Uridine-cytidine kinase 2 (Uck2) in Mus musculus [Q99PM9]

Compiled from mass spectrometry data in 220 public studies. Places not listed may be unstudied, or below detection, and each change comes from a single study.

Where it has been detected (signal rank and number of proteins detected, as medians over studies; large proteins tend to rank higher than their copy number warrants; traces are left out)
• tenocytes [rank 480 of 6200 (1 study)]
• Hoxb8 progenitor cells [rank 840 of 4800 (1 study)]
• hepatoma cells [rank 1100 of 8600 (1 study)]
• BV-2 cells [rank 1000 of 6200 (3 studies, 910 to 2500)]
• RAW264.7 cells (Mus musculus with Streptococcus suis) [rank 710 of 2800 (1 study)]
• Hepa 1-6 cells [rank 1300 of 6100 (2 studies, 200 to 2300)]
• Pfa1 cells [rank 1100 of 4100 (1 study)]
• neuroblastoma tumor [rank 1600 of 8200 (2 studies, 1400 to 1900)]
• MutuDC cells [rank 1500 of 6400 (1 study)]
• neural stem cells [rank 1500 of 6000 (2 studies, 270 to 2700)]
• morula [rank 1200 of 4300 (2 studies, 1200 to 1300)]
• immortalized macrophages [rank 1300 of 4900 (1 study)]
• mIMCD3 cells [rank 1400 of 5400 (1 study)]
• pancreatic cancer organoids [rank 1500 of 5100 (1 study)]
• blood progenitor cells [rank 1900 of 8300 (1 study)]
• B16-F10 cells [rank 1900 of 7400 (1 study)]
• blastocyst [rank 1500 of 4400 (3 studies, 1100 to 1700)]
• Ba/F3 cells [rank 1600 of 4900 (3 studies, 920 to 2000)]
• preCFU-E bone marrow progenitors [rank 1500 of 4400 (1 study)]
• embryonic stem cells [rank 1600 of 5000 (23 studies, middle half 1200 to 2200)]
• cytotoxic T cells [rank 2000 of 6600 (5 studies, 1900 to 3000)]
• stomach [rank 2200 of 7700 (1 study)]
• embryonic cerebral cortex [rank 2000 of 6200 (2 studies, 970 to 3000)]
• MIN6 cells [rank 2300 of 8300 (1 study)]
• retinal progenitor cells [rank 1800 of 4700 (1 study)]
• small cell lung cancer cells [rank 2000 of 5700 (1 study)]
• hematopoietic progenitor cells [rank 2200 of 6600 (1 study)]
• CD8+ T cells [rank 2200 of 6700 (11 studies, middle half 1800 to 2800)]
• Pfa1 embryonic fibroblasts [rank 1400 of 2800 (1 study)]
• MPC3 cells [rank 1400 of 2500 (1 study)]
• T-cell blasts [rank 1800 of 4100 (1 study)]
• lung fibroblasts [rank 2300 of 7100 (1 study)]
• T cells [rank 2300 of 6800 (2 studies, 1900 to 2700)]
• activated CD4+ T cells [rank 1900 of 4600 (2 studies, 1700 to 2100)]
• AML12 cells [rank 2200 of 5600 (2 studies, 2100 to 2200)]
• NIH-3T3 cells [rank 2200 of 5800 (4 studies, 1800 to 2500)]
• gastruloids [rank 2100 of 5000 (1 study)]
• pre-B cells [rank 1700 of 3100 (1 study)]
• pancreatic islets [rank 2800 of 8400 (3 studies, 2700 to 3500)]
• CT26 cells [rank 1400 of 2100 (1 study)]
• pluripotent stem cells [rank 2600 of 7000 (1 study)]
• thymus [rank 2800 of 7900 (2 studies, 2700 to 2800)]
• mammary tumor cells [rank 1700 of 2700 (1 study)]
• pancreatic epithelial cells [rank 2400 of 5400 (1 study)]
• lymph node T cells [rank 2800 of 7000 (1 study)]
• head [rank 2500 of 5800 (1 study)]
• immortalized bone marrow-derived macrophages [rank 2400 of 5100 (3 studies, 2200 to 3400)]
• iKras PDAC cells [rank 2400 of 5100 (1 study)]
• C2C12 myotubes [rank 2500 of 5300 (2 studies, 1600 to 3400)]
• pancreatic cancer cells [rank 2900 of 7100 (1 study)]
• colon [rank 3200 of 8800 (3 studies, 410 to 5800)]
• CD4+ T cells [rank 2800 of 6600 (8 studies, middle half 2000 to 3600)]
• RAW264.7 cells [rank 2500 of 5300 (3 studies, 1700 to 2700)]
• embryonic fibroblasts [rank 2800 of 6400 (20 studies, middle half 2300 to 3300)]
• somites [rank 3000 of 7500 (1 study)]
• BMA3.1A7 cells [rank 2600 of 5500 (1 study)]
• spinal cord neural stem cells [rank 2600 of 5400 (1 study)]
• CGR8 cells [rank 2800 of 6000 (1 study)]
• muscle satellite cells [rank 1900 of 2700 (1 study)]
• late 2-cell embryo [rank 2600 of 5200 (2 studies, 2200 to 3100)]
• spinal cord macrophages [rank 3400 of 8400 (1 study)]
• activated B cells [rank 3300 of 7800 (2 studies, 2100 to 4500)]
• bEnd.3 cells [rank 2700 of 5300 (2 studies, 2300 to 3200)]
• kidney medullary cells [rank 2400 of 4200 (1 study)]
• preMegE bone marrow progenitors [rank 2400 of 4200 (1 study)]
• intestinal organoids [rank 2700 of 5300 (2 studies, 2700 to 2800)]
• spleen [rank 3400 of 7900 (4 studies, 2600 to 5200)]
• LM3 cells [rank 2900 of 5800 (1 study)]
• ML-1 cells [rank 3200 of 7000 (1 study)]
• dorsal root ganglion [rank 3600 of 8800 (2 studies, 3400 to 3800)]
• CLU177 cells [rank 2400 of 4100 (1 study)]
• anterior presomitic mesoderm [rank 3400 of 7500 (1 study)]
• B16 cells [rank 2900 of 5600 (1 study)]
• neocortex [rank 2800 of 5100 (1 study)]
• bone marrow inflammatory monocytes [rank 3200 of 6700 (1 study)]
• granulosa cells [rank 2200 of 3200 (1 study)]
• γδT17 cells [rank 3100 of 6100 (1 study)]
• lung adenocarcinoma cells [rank 3000 of 5500 (1 study)]
• posterior presomitic mesoderm [rank 3500 of 7400 (1 study)]
• NSC-34 cells [rank 3200 of 6300 (1 study)]
• E0771 cells [rank 3200 of 6000 (1 study)]
• bone marrow pro/pre-B cells [rank 2700 of 4200 (1 study)]
• cortical neurons [rank 3300 of 6200 (2 studies, 2800 to 3800)]
• left ventricle [rank 2900 of 4800 (1 study)]
• IMG microglial cells [rank 3700 of 7700 (2 studies, 3700 to 3800)]
• pericytes [rank 3000 of 5000 (1 study)]
• right ventricle [rank 3000 of 4900 (1 study)]
• LLC cells [rank 3200 of 5500 (1 study)]
• bone marrow-derived macrophages [rank 3800 of 7800 (3 studies, 3400 to 4600)]
• bone marrow [rank 3900 of 7600 (2 studies, 3200 to 4500)]
• AML cells [rank 3300 of 5600 (1 study)]
• ovary [rank 4000 of 7900 (1 study)]
• Th2 cells [rank 3900 of 7200 (2 studies, 3600 to 4100)]
• jejunum [rank 3800 of 6700 (2 studies, 2400 to 5200)]
• podocytes [rank 4000 of 7400 (1 study)]
• proximal colon [rank 3700 of 5900 (1 study)]
• C2C12 cells [rank 4100 of 7200 (1 study)]
• colon epithelial cells [rank 4000 of 6800 (3 studies, 1900 to 4700)]
• activated splenocytes [rank 3500 of 5000 (1 study)]
• spinal cord stem cell cultures [rank 3400 of 4900 (1 study)]
• embryo [rank 3700 of 5700 (1 study)]
• glomeruli [rank 4900 of 9700 (1 study)]
• testis [rank 4900 of 9600 (2 studies, 4800 to 4900)]
• ileum [rank 3900 of 6100 (1 study)]
• distal colon [rank 3900 of 6000 (1 study)]
• pancreas [rank 4400 of 7400 (2 studies, 4000 to 4900)]
• brown adipose tissue [rank 4600 of 7900 (1 study)]
• kidney glomerulus [rank 4900 of 8800 (1 study)]
• spermatocytes [rank 4400 of 7000 (1 study)]
• intestinal epithelial cells [rank 4500 of 7300 (1 study)]
• fibroblasts [rank 4800 of 7900 (1 study)]
• striatum [rank 5000 of 7800 (1 study)]
• B cells [rank 4800 of 7200 (2 studies, 4500 to 5100)]

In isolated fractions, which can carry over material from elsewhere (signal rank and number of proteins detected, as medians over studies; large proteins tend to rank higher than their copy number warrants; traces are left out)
• stem cells, chromatin [rank 960 of 4300 (1 study)]
• embryonic stem cells, nucleus [rank 1100 of 4200 (1 study)]
• bone marrow, cytoplasm [rank 1500 of 7300 (1 study)]
• mesothelial cells, cytosol [rank 1200 of 4200 (1 study)]
• small intestinal epithelial cells, cytosol [rank 1500 of 4900 (1 study)]

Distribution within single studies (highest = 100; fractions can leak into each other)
• blastocyst 100, morula 82, 4-cell embryo 54, 8-cell embryo 49, down to MII oocytes 8
• BV-2 cells 100, cultured microglia 6
• dorsal root ganglion 100, paw skin 36, dorsal spinal cord 17
• fractions of neural stem cells: cytosol 100, whole 54, nucleus 9

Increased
• LPS + IL-4 stimulation vs naive, in primary B cells from mouse lymph nodes, activated in culture: quantified only in LPS + IL-4 (n=3)
• activated vs naive, in primary B cells from mouse lymph nodes: 5.5x (n=3)
• LPS and IL-4 (24 h) vs naive, in CD19+ B cells sorted from lymph nodes of adult C57BL/6 mice: 3.9x (n=3)
• anti-CD40 (40 h) vs naive, in B cells purified from lymph nodes of adult C57BL/6 mice: 2.1x (n=3)
• anti-CD40 + IL-4 (40 h) vs naive, in B cells purified from lymph nodes of adult C57BL/6 mice: 3.6x (n=3)
• anti-IgM (40 h) vs naive, in B cells purified from lymph nodes of adult C57BL/6 mice: 4.2x (n=3)
• anti-IgM + anti-CD40 (40 h) vs naive, in B cells purified from lymph nodes of adult C57BL/6 mice: 6x (n=3); this study has 2 more such comparisons
• blastocyst vs full-grown oocyte, in blastocysts from C57BL/6J female x PWK/PhJ male mice, cultured in vitro from 8-cell embryos vs full-grown oocytes of C57BL/6J female mice: quantified only in Blastocyst (n=2)
• CD3/CD28 activation for 24 h vs non-stimulated, empty vector, in primary CD4+ T cells from mice transduced with an empty vector: 2.6x (n=4)
• CD3/CD28 activation for 48 h vs non-stimulated, empty vector, in primary CD4+ T cells from mice transduced with an empty vector: 2.8x (n=4)
• NAE1 knockout vs wild type, in activated CD8+ T cells from mice: 2.6x (n=4)
• MLN4924 vs untreated wild type, in activated CD8+ T cells from mice: 2.9x (n=4)
• CD3/CD28 stimulation for 48 h vs not stimulated, Foxk1 knockout, in CD8+ T cells from wild-type mice: 5.3x (n=4)
• wild-type C. rodentium-attached cells (6 dpi) vs uninfected, in EpCAM+ colonic epithelial cells sorted from distal colon of C57BL/6 mice: 2.1x (n=3)
• CRM12 C. rodentium-attached cells (6 dpi) vs uninfected, in EpCAM+ colonic epithelial cells sorted from distal colon of C57BL/6 mice: 2.1x (n=3)
• C. rodentium-attached vs non-attached cells, CRM12 infection at 6 dpi, in EpCAM+ colonic epithelial cells sorted from distal colon of C57BL/6 mice: 1.7x (n=3)
• ZNG1 mutant vs wild type, both with Beng50, in cultured mouse cells with mutant ZNG1 vs cultured mouse cells with wild-type ZNG1: 1.9x (n=4)
• day 3 vs day 0 of reprogramming, CYLD-deficient, in mouse embryonic fibroblasts and early iPSC colonies during reprogramming with Yamanaka factors: 1.5x (n=3)
• extracellular Kdo2-lipid A (1 ng/mL, 24 h) vs untreated, in immortalized bone-marrow-derived macrophages from mice: 1.8x (n=3)
• LPS (6 h) vs untreated, in MARCKS knockout cells, in immortalized mouse macrophages with CRISPR MARCKS knockout: 2x (n=3)
• LPS (24 h) vs untreated, in MARCKS knockout cells, in immortalized mouse macrophages with CRISPR MARCKS knockout: 2.4x (n=3)
• wild-type Citrobacter rodentium infection vs uninfected, in intestinal epithelial cells isolated from the colon of mice: 1.7x (n=2)
• Foxn1 overexpression vs GFP control, both in normoxia, in cultured mouse keratinocytes co-cultured with dermal fibroblasts: 1.8x
• morula vs 8-cell embryo, in mouse oocytes and preimplantation embryos: 1.6x (n=3)
• 24 h activation with anti-CD3/CD28 vs resting, young mice, in naive CD4+ T cells purified from spleens of mice: quantified only in young activated (n=3)
• Mettl9 knockout vs wild type, in neural stem cells differentiated in culture from mouse E14 embryonic stem cells: 1.5x (n=3)
• cycloheximide vs control, in mouse NIH/3T3 fibroblasts: 3.7x (n=4)
• siRNA knockdown vs negative control siRNA, in cultured NG2-positive pericytes from mouse skin: 1.5x (n=3)
• early pachytene vs zygotene spermatocytes, in sorted male germ cells from mouse testis: 2.3x (n=3)

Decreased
• Eif4a1 knockout vs wild type, in splenic B cells from Cd23-cre mice activated for 24 h on CD40L-expressing feeder cells with IL-4: 2x (n=3)
• Myc knockout vs control, in splenic follicular B cells from mice, sorted and activated in culture with anti-IgM and IL-4 for 24 h: 2.6x (n=3)
• rapamycin vs no rapamycin, both with anti-IgM + anti-CD40 + IL-4, in primary B cells from mouse lymph nodes, activated in culture: 2.8x (n=3)
• MYCi361 vs untreated, both activated, in primary B cells from mouse lymph nodes: 1.8x (n=3)
• quizartinib (24 h) vs untreated, in mouse Ba/F3 cells expressing FLT3-ITD with the insertion in the juxtamembrane domain: 1.6x (n=4)
• mTOR inhibitor (2 days) vs normal E4.5, in single pre-implantation mouse embryos: 1.8x (n=5)
• mTOR inhibitor (5 days) vs normal E4.5, in single pre-implantation mouse embryos: 2x (n=4)
• 4 weeks vs 1 week of age, in brain of C57BL/6J mice: quantified only in 1 week (n=9)
• 24 h starvation vs untreated, in cultured Kras-driven mouse cancer cells (PMXS vector control line): 1.3x (n=3)
• cycloheximide vs none, during 4.5 h anti-CD3 restimulation, wild type, in in vitro activated cytotoxic T lymphocytes from mouse, maintained in IL-2: 1.7x (n=4)
• 200 nM halofuginone (5 h) vs untreated, in eIF2α S/S cells, in mouse embryonic fibroblasts with wild-type eIF2α (S/S): 1.6x (n=2)
• 200 nM halofuginone (5 h) vs untreated, in eIF2α A/A cells, in mouse embryonic fibroblasts with non-phosphorylatable eIF2α (S51A, A/A): 1.4x (n=2)
• CHIR99021 only (PD0325901 withdrawn) for 3 days vs 2iL, in mouse E14Tg2a embryonic stem cells: 1.8x (n=3)
• 96 h vs 0 h, in mouse embryonic stem cell-derived gastruloids: 1.6x (n=3)
• 120 h vs 0 h, in mouse embryonic stem cell-derived gastruloids: 1.7x (n=3)
• Rbm20 P635L knock-in vs wild type, in NP-40 soluble fraction of left ventricles of 14-17 week old mice: 1.4x (n=6)
• day 4 neutrophils vs day 0 progenitors, control cells, in neutrophils differentiated from mouse Hoxb8 cells for 4 days vs mouse Hoxb8 cell-derived progenitors, before differentiation: 15x (n=3)
• differentiated enterocyte-like state (Wnt inhibition with IWP-2) vs crypt-like state (Wnt stimulation with CHIR99021), in mini-gut organoids grown from mouse Lgr5+ intestinal stem cells in Matrigel: 2.3x (n=3)
• differentiated (Wnt inhibition, IWP-2) vs crypt-like (Wnt stimulation, CHIR99021), in mini-gut organoids grown in Matrigel from mouse Lgr5+ intestinal stem cells: 2.3x (n=3)
• IgE and IL-33 vs untreated, in cultured primary mouse mast cells: 1.9x (n=4)
• Ndufs4 knockout vs non-targeting control, in allograft tumors of mouse melanoma cells grown in C57BL/6 mice: 1.4x (n=4)
• 4F mini-oocytes (day 21) vs in vivo fully grown oocytes, in oocyte-like cells (mini-oocytes) induced in culture from mouse embryonic stem cells vs fully grown oocytes collected from ovaries of mice: 1.7x (n=3)
• day 3 vs day 1 after plating, Erk1 R84H, in NIH3T3 mouse fibroblast stable clones expressing human Erk1: 1.7x (n=3)
• IFN-γ activation vs resting, in phagosomes isolated from RAW264.7 mouse macrophages: 2.9x (n=3)
• zygotene vs leptotene spermatocytes, in sorted male germ cells from mouse testis: 25x (n=3)
• 4 weeks vs 1 week of age, in spleen of C57BL/6J mice: 1.7x (n=10)
• 8 weeks vs 4 weeks of age, in spleen of C57BL/6J mice: 1.9x (n=10)

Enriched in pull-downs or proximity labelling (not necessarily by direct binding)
• ATG7(2) pull-down vs empty vector pull-down, in anti-FLAG pull-downs from Atg7 knockout mouse embryonic fibroblasts: 2.4x (n=3)
• biotin added vs no biotin, after yeast cell uptake, in streptavidin pull-downs from mouse MuTuDC dendritic cells expressing TurboID-IRAP: quantified only in with biotin (n=4)

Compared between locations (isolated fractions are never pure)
• dorsal spinal cord vs dorsal root ganglia, in Mus musculus: 5.7x lower (n=6)
• nucleus vs whole cell input, in mouse neural stem cells: 5.7x lower (n=4)
• nucleus vs cytosol, in mouse neural stem cells: 10x lower (n=4)
• preCFU-E vs preMegE, both wild type, in Mus musculus: 2.2x higher (n=3)
• TIS vs parental cell lysate, in Mus musculus T-cell blasts: 3.6x lower (n=3)
• exosomes vs parental cell lysate, in Mus musculus T-cell blasts: 6.6x lower (n=3)
• TIS vs parental cell lysate, in Mus musculus T-cell blasts: 4x lower (n=3)
• exosomes vs parental cell lysate, in Mus musculus T-cell blasts: 2.3x lower (n=3)

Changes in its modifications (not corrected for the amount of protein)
• S254 phosphorylation (Q99PM9): TrkC D240A;D242A knock-in vs wild type, in cortex of 4-6 week-old mice: 1.4x lower (n=4)
• S254 phosphorylation (Q99PM9): pilocarpine-induced status epilepticus vs mock treatment, both 24 h after, diazepam given to both, in hippocampus of adult male C57BL/6N mice: 2.3x higher (n=4)
• S254 phosphorylation (Q99PM9): norepinephrine (30 min) vs untreated, in isolated pancreatic islets of mice: 1.5x lower (n=3)
• S257 phosphorylation (Q99PM9): norepinephrine (30 min) vs untreated, in isolated pancreatic islets of mice: 1.4x lower (n=3)
• T246 phosphorylation (Q99PM9): etoposide (0.5 µM, 4 h) vs untreated, in mouse embryonic stem cells grown in SILAC medium: 1.7x lower (n=2)